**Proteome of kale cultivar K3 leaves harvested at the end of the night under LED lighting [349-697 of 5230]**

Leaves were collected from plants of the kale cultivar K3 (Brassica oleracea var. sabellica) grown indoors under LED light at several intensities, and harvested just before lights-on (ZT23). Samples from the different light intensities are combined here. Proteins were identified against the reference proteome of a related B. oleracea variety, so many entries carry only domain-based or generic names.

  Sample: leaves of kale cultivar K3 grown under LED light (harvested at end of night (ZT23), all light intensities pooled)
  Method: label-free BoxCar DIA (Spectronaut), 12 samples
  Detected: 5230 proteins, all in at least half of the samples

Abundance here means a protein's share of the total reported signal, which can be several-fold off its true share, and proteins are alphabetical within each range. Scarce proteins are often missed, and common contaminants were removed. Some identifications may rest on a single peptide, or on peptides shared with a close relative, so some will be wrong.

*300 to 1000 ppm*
id,description
A0A0D2ZQ45,Large ribosomal subunit protein uL29c
A0A0D2ZS19,PAP_fibrillin domain-containing protein
A0A0D3A215,SWIB domain-containing protein
A0A0D3A3P4,Glutaredoxin domain-containing protein
A0A0D3A400,60S ribosomal protein L32
A0A0D3A520,L-ascorbate oxidase
A0A0D3A5J6,"50S ribosomal protein L2, chloroplastic"
A0A0D3A6Y3,Protochlorophyllide reductase
A0A0D3A843,Proteasome subunit beta
A0A0D3A8H2,33 kDa subunit of oxygen evolving system of photosystem II
A0A0D3ACH8,Ribosomal_L7Ae domain-containing protein
A0A0D3AEE9,Lysine--tRNA ligase
A0A0D3AFM8,Rubisco accumulation factor 1 C-terminal domain-containing protein
A0A0D3AIJ6,RNA helicase
A0A0D3AIZ4,Uncharacterized protein
A0A0D3AJ76,UDP-glucose 6-dehydrogenase
A0A0D3AL10,NAD(P)-bd_dom domain-containing protein
A0A0D3AN09,Pyruvate dehydrogenase E1 component subunit beta
A0A0D3AUE7,Mg-protoporphyrin IX chelatase
A0A0D3AUW5,Sulfite oxidase
A0A0D3AW76,Proteasome endopeptidase complex
A0A0D3AX62,40S ribosomal protein S24
A0A0D3B1Q4,5-methyltetrahydropteroyltriglutamate--homocysteine S-methyltransferase
A0A0D3B200,Tubulin alpha chain
A0A0D3B2U9,Malate dehydrogenase
A0A0D3B3E5,Dihydrolipoyllysine-residue succinyltransferase
A0A0D3B5F9,60S ribosomal protein L36
A0A0D3B747,60S ribosomal protein L7a
A0A0D3B7H2,Rieske domain-containing protein
A0A0D3BAD4,60S ribosomal protein L35
A0A0D3BAE5,Uncharacterized protein
A0A0D3BDI6,Xyloglucan endotransglucosylase/hydrolase
A0A0D3BJ21,EF1_GNE domain-containing protein
A0A0D3BMP0,Complex III subunit II
A0A0D3BTC0,AAA domain-containing protein
A0A0D3BUD3,Uncharacterized protein
A0A0D3BW40,"Ribosome-recycling factor, chloroplastic"
A0A0D3BXH2,PsbP domain-containing protein
A0A0D3C112,RRM domain-containing protein
A0A0D3C1N5,Translation initiation factor IF-3
A0A0D3C2G7,"RuBisCO large subunit-binding protein subunit alpha, chloroplastic"
A0A0D3C3X8,MORF/ORRM1/DAG-like MORF domain-containing protein
A0A0D3C408,S5 DRBM domain-containing protein
A0A0D3C4R3,Ribosomal_S7 domain-containing protein
A0A0D3C5F9,Uroporphyrinogen decarboxylase
A0A0D3C5S2,Rhodanese domain-containing protein
A0A0D3C5V4,Phosphoenolpyruvate carboxylase
A0A0D3C6G7,SRP54 domain-containing protein
A0A0D3C737,Protoporphyrinogen oxidase
A0A0D3C753,ATP-dependent Clp protease proteolytic subunit
A0A0D3C7C1,Coproporphyrinogen oxidase
A0A0D3C896,Large ribosomal subunit protein uL4c
A0A0D3CBU1,Catalase
A0A0D3CGB8,Annexin
A0A0D3CL44,Thioredoxin-dependent peroxiredoxin
A0A0D3CLR0,60S acidic ribosomal protein P0
A0A0D3CPX3,PAP_fibrillin domain-containing protein
A0A0D3CQU2,Lipase_GDSL domain-containing protein
A0A0D3CSF0,PDZ domain-containing protein
A0A0D3CTG1,SRP54 domain-containing protein
A0A0D3CTL6,RRM domain-containing protein
A0A0D3CTY8,Transket_pyr domain-containing protein
A0A0D3CVG9,SAM_MPBQ_MSBQ_MT domain-containing protein
A0A0D3CYZ9,alpha-D-xyloside xylohydrolase
A0A0D3D1B0,"Carboxyvinyl-carboxyphosphonate phosphorylmutase, chloroplastic"
A0A0D3D1P0,Bulb-type lectin domain-containing protein
A0A0D3D3Z5,"Ferredoxin--nitrite reductase, chloroplastic"
A0A0D3D465,ATP synthase protein MI25
A0A0D3D4D5,Proteasome subunit alpha type
A0A0D3D4R1,Ribosomal_L18_c domain-containing protein
A0A0D3D6A5,Uncharacterized protein
A0A0D3D7M0,Protein disulfide-isomerase
A0A0D3D7U0,Dehydrin
A0A0D3D896,"Zeaxanthin epoxidase, chloroplastic"
A0A0D3D906,Elongation factor Tu
A0A0D3D9B8,Uncharacterized protein
A0A0D3DAG4,Complex1_49kDa domain-containing protein
A0A0D3DCB7,Rubisco accumulation factor 1 C-terminal domain-containing protein
A0A0D3DDD9,PSII_BNR domain-containing protein
A0A0D3DDK7,Pentose-5-phosphate 3-epimerase
A0A0D3DE66,"ATP synthase subunit d, mitochondrial"
A0A0D3DHF0,Epimerase domain-containing protein
A0A0D3DQ74,Ribosomal_L6e_N domain-containing protein
A0A0D3DR38,Aldedh domain-containing protein
A0A0D3DSN8,TRASH domain-containing protein
A0A0D3DT25,Glutathione reductase
A0A0D3DT59,"Chlorophyll a-b binding protein, chloroplastic"
A0A0D3DW57,RRM domain-containing protein
A0A0D3DWN4,Ribosomal_L6e_N domain-containing protein
A0A0D3E058,Elongation factor Tu
A0A0D3E2R7,DHQ_synthase domain-containing protein
A0A0D3E7A9,Phosphoglycolate phosphatase
A0A0D3E7D0,"30S ribosomal protein S17, chloroplastic"
A0A0D3ED69,Protein disulfide-isomerase
A0A0D3EDW4,PAP_fibrillin domain-containing protein
A0A0D3EEJ0,Glutamate dehydrogenase
A0A0D3EGP5,Inorganic diphosphatase
A0A0D3EH74,Pentose-5-phosphate 3-epimerase
A0A0D3EID2,NAD(P)-bd_dom domain-containing protein
EFTS,"Elongation factor Ts, mitochondrial"
PFP-ALPHA,Pyrophosphate--fructose 6-phosphate 1-phosphotransferase subunit alpha

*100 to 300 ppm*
id,name
A0A0D2ZR91,3-isopropylmalate dehydratase
A0A0D2ZRH4,Glyoxalase domain-containing protein
A0A0D3A0W5,J domain-containing protein
A0A0D3A0Z0,Coatomer subunit alpha
A0A0D3A1R8,ANK_REP_REGION domain-containing protein
A0A0D3A1U7,Aquaporin
A0A0D3A1W3,Peptidyl-prolyl cis-trans isomerase
A0A0D3A280,Phospho-2-dehydro-3-deoxyheptonate aldolase
A0A0D3A305,CYTOSOL_AP domain-containing protein
A0A0D3A3L7,AAA domain-containing protein
A0A0D3A3P3,Uncharacterized protein
A0A0D3A3S5,26S proteasome non-ATPase regulatory subunit 2 homolog
A0A0D3A475,NAD(P)-binding domain-containing protein
A0A0D3A4C6,Pectin acetylesterase
A0A0D3A4M4,Small nuclear ribonucleoprotein-associated protein
A0A0D3A546,PAP_fibrillin domain-containing protein
A0A0D3A6D6,S10_plectin domain-containing protein
A0A0D3A7H6,Acyl-coenzyme A oxidase
A0A0D3A9J1,Branched-chain-amino-acid aminotransferase
A0A0D3AB31,Stress-response A/B barrel domain-containing protein
A0A0D3ABE3,Pyruvate kinase
A0A0D3ABJ3,DUF7081 domain-containing protein
A0A0D3ACD4,M16C_associated domain-containing protein
A0A0D3AE21,Pentacotripeptide-repeat region of PRORP domain-containing protein
A0A0D3AEG7,Small nuclear ribonucleoprotein G
A0A0D3AF55,DOMON domain-containing protein
A0A0D3AF67,GTP cyclohydrolase 1
A0A0D3AFD9,T-complex protein 1 subunit gamma
A0A0D3AFG9,Ribosomal_L18e/L15P domain-containing protein
A0A0D3AFH6,Sm domain-containing protein
A0A0D3AFY9,4-hydroxy-4-methyl-2-oxoglutarate aldolase
A0A0D3AG28,mitochondrial processing peptidase
A0A0D3AHI6,glutathione transferase
A0A0D3AHP7,SRP54 domain-containing protein
A0A0D3AIV2,Large ribosomal subunit protein uL10c
A0A0D3AJ88,NAM-associated domain-containing protein
A0A0D3AKL6,"Probable alanine--tRNA ligase, chloroplastic"
A0A0D3ALT2,GPI-anchored protein LLG1-like domain-containing protein
A0A0D3AN38,Methionine S-methyltransferase
A0A0D3ANS1,Lipase_GDSL domain-containing protein
A0A0D3AP78,Ribosomal_L18e/L15P domain-containing protein
A0A0D3ARH8,Large ribosomal subunit protein uL13c
A0A0D3ARV8,3-isopropylmalate dehydrogenase
A0A0D3ASS6,Monocopper oxidase-like protein SKU5
A0A0D3AT29,V-type proton ATPase subunit E
A0A0D3AUH9,DUF295 domain-containing protein
A0A0D3AUX6,AP2/ERF domain-containing protein
A0A0D3AV28,Fructose-bisphosphate aldolase
A0A0D3AX19,Uncharacterized protein
A0A0D3AYC6,Pectinesterase inhibitor domain-containing protein
A0A0D3AYS3,Annexin
A0A0D3AZG3,TPR_REGION domain-containing protein
A0A0D3AZJ2,Adenosine kinase
A0A0D3B0W7,Peptidyl-prolyl cis-trans isomerase
A0A0D3B0Z5,Magnesium chelatase
A0A0D3B1F2,T-complex protein 1 subunit zeta
A0A0D3B1H2,4-hydroxy-4-methyl-2-oxoglutarate aldolase
A0A0D3B1S7,40S ribosomal protein S16
A0A0D3B284,F-box domain-containing protein
A0A0D3B2U3,40S ribosomal protein S4
A0A0D3B2V2,AAA domain-containing protein
A0A0D3B2X7,Uncharacterized protein
A0A0D3B3I2,Usp domain-containing protein
A0A0D3B4J4,Lycopene beta-cyclase
A0A0D3B4N7,acetyl-CoA C-acyltransferase
A0A0D3B5G7,Protein kinase domain-containing protein
A0A0D3B5Q0,Annexin
A0A0D3B6T3,MSP domain-containing protein
A0A0D3B7Z2,Cupin_3 domain-containing protein
A0A0D3B8L3,Plastoquinol--plastocyanin reductase
A0A0D3B9C1,F-box domain-containing protein
A0A0D3BAL2,Assimilatory sulfite reductase (ferredoxin)
A0A0D3BAL7,non-specific serine/threonine protein kinase
A0A0D3BCE7,MATH domain-containing protein
A0A0D3BD95,Peptidylprolyl isomerase
A0A0D3BEB8,DUF1990 domain-containing protein
A0A0D3BEE9,Peptidyl-prolyl cis-trans isomerase
A0A0D3BF80,Glutamyl-tRNA synthetase
A0A0D3BFC9,Pyruvate kinase
A0A0D3BFH1,Nucleoside diphosphate kinase
A0A0D3BFM6,1-deoxy-D-xylulose-5-phosphate reductoisomerase
A0A0D3BH88,Ribosomal protein S12
A0A0D3BHM3,Omp85 domain-containing protein
A0A0D3BHP4,"Alpha-1,4 glucan phosphorylase"
A0A0D3BHQ4,Uncharacterized protein
A0A0D3BIW2,Lipase_GDSL domain-containing protein
A0A0D3BJ42,CSC1-like protein ERD4
A0A0D3BKF0,PCI domain-containing protein
A0A0D3BLE3,Coatomer subunit gamma
A0A0D3BLH1,Polyadenylate-binding protein
A0A0D3BLU5,Serine hydroxymethyltransferase
A0A0D3BMM4,Photosystem I reaction center subunit VI
A0A0D3BMZ2,AAA domain-containing protein
A0A0D3BMZ4,Proteasome subunit alpha type
A0A0D3BNL2,Peptidase_S9 domain-containing protein
A0A0D3BPH6,Aconitase_C domain-containing protein
A0A0D3BPL9,Acyl-[acyl-carrier-protein] desaturase
A0A0D3BPM1,Cysteine synthase
A0A0D3BPN7,Uncharacterized protein
A0A0D3BQ40,FAS1 domain-containing protein
A0A0D3BQK7,Ribosomal_L23eN domain-containing protein
A0A0D3BRA6,Uncharacterized protein
A0A0D3BRU9,Glycine cleavage system H protein
A0A0D3BTP6,Peptidyl-prolyl cis-trans isomerase
A0A0D3BUD4,Aldo_ket_red domain-containing protein
A0A0D3BW05,Peptidase M1 leukotriene A4 hydrolase/aminopeptidase C-terminal domain-containing protein
A0A0D3BWS9,Guanosine nucleotide diphosphate dissociation inhibitor
A0A0D3BXI8,HIT domain-containing protein
A0A0D3BXM6,Uncharacterized protein
A0A0D3BY33,OMPdecase
A0A0D3BYA4,Actin
A0A0D3BYH7,Peptidase A1 domain-containing protein
A0A0D3BZT1,UDP-glucose 6-dehydrogenase
A0A0D3C0I3,"6-phosphogluconate dehydrogenase, decarboxylating"
A0A0D3C0Y4,"Triosephosphate isomerase, chloroplastic"
A0A0D3C1R3,40S ribosomal protein SA
A0A0D3C1X4,Eukaryotic translation initiation factor 3 subunit B
A0A0D3C291,Uncharacterized protein
A0A0D3C399,Aspartate aminotransferase
A0A0D3C3S3,26S proteasome non-ATPase regulatory subunit 1 homolog
A0A0D3C4A8,RRM domain-containing protein
A0A0D3C666,Water stress and hypersensitive response domain-containing protein
A0A0D3C679,Citrate synthase
A0A0D3C6P4,AMP-binding domain-containing protein
A0A0D3C6Y8,Peptidase A1 domain-containing protein
A0A0D3C751,Polyketide_cyc domain-containing protein
A0A0D3C7C7,"Photosystem II repair protein PSB27-H1, chloroplastic"
A0A0D3C9B3,MORF/ORRM1/DAG-like MORF domain-containing protein
A0A0D3C9Q0,Transaldolase
A0A0D3CAC5,Protein groES
A0A0D3CC21,Thioredoxin-dependent peroxiredoxin
A0A0D3CDR3,Glycine cleavage system H protein
A0A0D3CEF4,PCI domain-containing protein
A0A0D3CEM2,Carbamoyl-phosphate synthase (glutamine-hydrolyzing)
A0A0D3CFK2,DUF223 domain-containing protein
A0A0D3CI19,RING-type domain-containing protein
A0A0D3CI73,CCT-alpha
A0A0D3CL97,Clathrin heavy chain
A0A0D3CLN5,Amino_oxidase domain-containing protein
A0A0D3CLY9,Nitrile-specifier protein 5
A0A0D3CMR7,Ribose-5-phosphate isomerase
A0A0D3CN32,UTP--glucose-1-phosphate uridylyltransferase
A0A0D3CNH6,mitochondrial processing peptidase
A0A0D3CPR2,Prolyl endopeptidase
A0A0D3CQ18,Ubiquitin carboxyl-terminal hydrolase
A0A0D3CRY5,Uncharacterized protein
A0A0D3CST8,Diacylglycerol O-acyltransferase
A0A0D3CTI7,Pyruvate kinase
A0A0D3CTR7,Uncoupling protein
A0A0D3CTU5,DJ-1/PfpI domain-containing protein
A0A0D3CUS4,GUN4 domain-containing protein
A0A0D3CUV9,Methylenetetrahydrofolate reductase
A0A0D3CVM1,PRK domain-containing protein
A0A0D3CVW9,4Fe-4S ferredoxin-type domain-containing protein
A0A0D3CVZ5,Glutathione S-transferase
A0A0D3CWE3,SKP1-like protein
A0A0D3CWI9,Glycine--tRNA ligase
A0A0D3CX29,Germin-like protein
A0A0D3CYE3,PfkB domain-containing protein
A0A0D3CYQ9,Peptidase M3A/M3B catalytic domain-containing protein
A0A0D3CYR6,3-oxoacyl-[acyl-carrier-protein] reductase
A0A0D3CZD3,Delta-aminolevulinic acid dehydratase
A0A0D3CZK2,Carbonic anhydrase
A0A0D3CZV7,Rieske domain-containing protein
A0A0D3CZX2,S1 motif domain-containing protein
A0A0D3D0V8,50S ribosomal protein L31
A0A0D3D106,PCI domain-containing protein
A0A0D3D207,RNA helicase
A0A0D3D411,Polyadenylate-binding protein
A0A0D3D5D2,S1 motif domain-containing protein
A0A0D3D5M4,HIT domain-containing protein
A0A0D3D5R5,Obg-like ATPase 1
A0A0D3D6Q0,Uncharacterized protein
A0A0D3D6U2,eIF-5a domain-containing protein
A0A0D3D991,ATP-dependent Clp protease proteolytic subunit
A0A0D3D9X5,Tudor domain-containing protein
A0A0D3DAR1,HATPase_c domain-containing protein
A0A0D3DBU6,DUF1995 domain-containing protein
A0A0D3DBY7,NAD(P)H dehydrogenase (quinone)
A0A0D3DC89,Small ribosomal subunit protein bS1c
A0A0D3DDR1,KOW domain-containing protein
A0A0D3DDY5,Proteasome subunit alpha type
A0A0D3DF95,Receptor-interacting protein
A0A0D3DFQ5,40S ribosomal protein S30
A0A0D3DFX0,Glucose-6-phosphate isomerase
A0A0D3DFX5,RRM domain-containing protein
A0A0D3DHM0,V-type proton ATPase subunit H
A0A0D3DIC6,PKS_ER domain-containing protein
A0A0D3DII7,N-acyl-L-amino-acid amidohydrolase
A0A0D3DIP9,NADPH-protochlorophyllide oxidoreductase
A0A0D3DJ71,Peptidase M16 N-terminal domain-containing protein
A0A0D3DJN4,Chorismate synthase
A0A0D3DKB7,RRM domain-containing protein
A0A0D3DKC4,"D-fructose-1,6-bisphosphate 1-phosphohydrolase"
A0A0D3DKT0,Glycine cleavage system H protein
A0A0D3DLY7,PsbP domain-containing protein
A0A0D3DNJ9,ATP-dependent Clp protease proteolytic subunit
A0A0D3DNK8,Calreticulin
A0A0D3DNM6,ATP citrate synthase
A0A0D3DNR6,Peptidase A1 domain-containing protein
A0A0D3DPA9,Sinigrinase
A0A0D3DQB8,"Chlorophyll a-b binding protein, chloroplastic"
A0A0D3DQE3,GST N-terminal domain-containing protein
A0A0D3DQI2,"Ferredoxin--NADP reductase, chloroplastic"
A0A0D3DRC9,Uncharacterized protein
A0A0D3DSS8,RRM domain-containing protein
A0A0D3DTB0,S5A_REDUCTASE domain-containing protein
A0A0D3DTJ5,Peptidyl-prolyl cis-trans isomerase
A0A0D3DUK1,60S ribosomal protein L37a
A0A0D3DUP7,Ribosomal_S13_N domain-containing protein
A0A0D3DVI8,Glutathione peroxidase
A0A0D3DW50,PKS_ER domain-containing protein
A0A0D3DW88,Aldo_ket_red domain-containing protein
A0A0D3DYI3,L-ascorbate peroxidase
A0A0D3DYL7,Proliferating cell nuclear antigen
A0A0D3DZ53,Thioredoxin domain-containing protein
A0A0D3DZ86,Ribosomal protein L19
A0A0D3DZC0,Pyruvate dehydrogenase E1 component subunit alpha
A0A0D3E032,AIG1-type G domain-containing protein
A0A0D3E060,Ubiquitin-like domain-containing protein
A0A0D3E0G6,Prohibitin
A0A0D3E0U6,Glyoxalase_6 domain-containing protein
A0A0D3E0X8,ATP citrate synthase
A0A0D3E183,Glutamyl-tRNA synthetase
A0A0D3E1K3,26S proteasome regulatory subunit RPN11
A0A0D3E252,"Dicarboxylate transporter 2.1, chloroplastic"
A0A0D3E3Z1,Succinate--CoA ligase
A0A0D3E5P5,Cytochrome P450
A0A0D3E5R2,60S ribosomal protein L21
A0A0D3E5Y8,"50S ribosomal protein L23, chloroplastic"
A0A0D3E658,Thioredoxin domain-containing protein
A0A0D3E8P8,"ATP synthase delta chain, chloroplastic"
A0A0D3EBE4,Uncharacterized protein
A0A0D3EBU7,Asparagine--tRNA ligase
A0A0D3ECB6,Uncharacterized protein
A0A0D3EF45,40S ribosomal protein S7
A0A0D3EF89,UDP-arabinopyranose mutase
A0A0D3EFB2,Clp R domain-containing protein
A0A0D3EFG5,"Formate dehydrogenase, mitochondrial"
A0A0D3EFS9,Transaldolase
A0A0D3EG04,Tubulin beta chain
A0A0D3EG76,PsbP domain-containing protein
A0A0D3EGB2,Uncharacterized protein
A0A0D3EGS7,Pyr_redox_2 domain-containing protein
A0A0D3EIA7,60S ribosomal protein L35
PURA,"Adenylosuccinate synthetase, chloroplastic"
THI1,"Thiamine thiazole synthase, chloroplastic"
Wax1,Fatty acyl-CoA reductase